Title: Proteins captured by the alkyne oxadiazolone probe MpPPyneOX in Staphylococcus aureus NCTC 8325

Oxadiazolone derivatives react covalently with active-site serine and cysteine residues. MpPPOX is the strongly bactericidal member of the family. Bacteria were labelled overnight with an alkyne-tagged MpPPOX probe or with DMSO. Labelled proteins were then clicked to desthiobiotin, pulled down on streptavidin and compared with the no-probe control.

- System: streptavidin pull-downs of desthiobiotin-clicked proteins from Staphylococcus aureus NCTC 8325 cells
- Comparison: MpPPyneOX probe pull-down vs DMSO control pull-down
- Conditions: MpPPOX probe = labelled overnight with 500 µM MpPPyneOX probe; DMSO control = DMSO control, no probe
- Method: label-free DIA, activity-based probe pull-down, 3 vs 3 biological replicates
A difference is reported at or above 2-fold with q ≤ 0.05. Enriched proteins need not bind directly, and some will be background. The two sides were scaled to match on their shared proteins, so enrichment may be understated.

Of 1458 proteins compared, 33 were enriched.

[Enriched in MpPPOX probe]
- DoxX family membrane protein (SAOUHSC_02376): 12-fold, 3/3 agree, q=0.0003
- Lipase 2 (lip2): 11-fold, 3/3 agree, q=3e-05
- Uncharacterized hydrolase SAOUHSC_02900 (SAOUHSC_02900): 8.4-fold, 3/3 agree, q=1e-05
- Probable acetyl-CoA acyltransferase (SAOUHSC_00195): 7.9-fold, 3/3 agree, q=1e-05
- Beta-ketoacyl-[acyl-carrier-protein] synthase III (fabH): 7.9-fold, 3/3 agree, q=2e-05
- Alpha/beta hydrolase fold-3 domain-containing protein (SAOUHSC_02844): 7.2-fold, 3/3 agree, q=5e-05
- DUF393 domain-containing protein (SAOUHSC_02382): 6.7-fold, 3/3 agree, q=2e-05
- 4,4'-diaponeurosporen-aldehyde dehydrogenase (aldH1): 6.2-fold, 3/3 agree, q=1e-05
- CN hydrolase domain-containing protein (SAOUHSC_02259): 4.9-fold, 3/3 agree, q=1e-05
- Sortase A (srtA): 4.9-fold, 3/3 agree, q=0.01
- Putative aldehyde dehydrogenase AldA (aldA): 4-fold, 3/3 agree, q=0.0001
- Glutathione peroxidase (SAOUHSC_01282): 4-fold, 3/3 agree, q=5e-05
- Accessory gene regulator protein B (agrB): 3.9-fold, 3/3 agree, q=0.0006
- Xaa-Pro dipeptidyl-peptidase C-terminal domain-containing protein (SAOUHSC_02915): 3.4-fold, 3/3 agree, q=0.02
- Arylamine N-acetyltransferase (SAOUHSC_03034): 3.4-fold, 3/3 agree, q=0.0001
- Hydrolase, alpha/beta fold family domain protein (SAOUHSC_01279): 3.3-fold, 3/3 agree, q=0.0007
- 3-oxoacyl-[acyl-carrier-protein] synthase 2 (SAOUHSC_00921): 3.2-fold, 3/3 agree, q=0.0002
- Phage protein (SAOUHSC_02145): 3.1-fold, 3/3 agree, q=0.0006
- Putative acetyl-CoA C-acetyltransferase VraB (SAOUHSC_00558): 2.9-fold, 3/3 agree, q=0.0001
- Putative aldehyde dehydrogenase (SAOUHSC_02363): 2.8-fold, 3/3 agree, q=0.002
- DoxX family protein (SAOUHSC_02994): 2.7-fold, 3/3 agree, q=0.0005
- Serine aminopeptidase S33 domain-containing protein (SAOUHSC_00417): 2.6-fold, 3/3 agree, q=0.0004
- Fibrinogen-binding protein (SAOUHSC_01110): 2.6-fold, 3/3 agree, q=0.009
- Uncharacterized leukocidin-like protein 1 (SAOUHSC_02241): 2.5-fold, 3/3 agree, q=0.001
- Methyltransferase domain-containing protein (SAOUHSC_00237): 2.5-fold, 3/3 agree, q=0.001
- N-acetyltransferase domain-containing protein (SAOUHSC_01847): 2.3-fold, 3/3 agree, q=0.0005
- Carboxylesterase, putative (SAOUHSC_00802): 2.3-fold, 3/3 agree, q=0.001
- Gamma-hemolysin component B (hlgB): 2.2-fold, 3/3 agree, q=0.01
- Octanoyltransferase LipM (lipM): 2.1-fold, 3/3 agree, q=0.0007
- BD-FAE-like domain-containing protein (SAOUHSC_00301): 2-fold, 3/3 agree, q=0.04
- enoyl-CoA hydratase (SAOUHSC_00196): 2-fold, 3/3 agree, q=0.002

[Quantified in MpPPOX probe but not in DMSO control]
- Immunoglobulin-binding protein Sbi (sbi): 3/3 replicates
- Uncharacterized HTH-type transcriptional regulator SAOUHSC_02645 (SAOUHSC_02645): 3/3 replicates

The enriched set contains many enzymes with a nucleophilic serine or cysteine. These include lipase 2, several alpha/beta-fold hydrolases and a carboxylesterase, and the fatty acid synthesis condensing enzymes FabH and FabF (3-oxoacyl-ACP synthase 2). Also enriched are the cysteine transpeptidase sortase A, several aldehyde dehydrogenases and a glutathione peroxidase.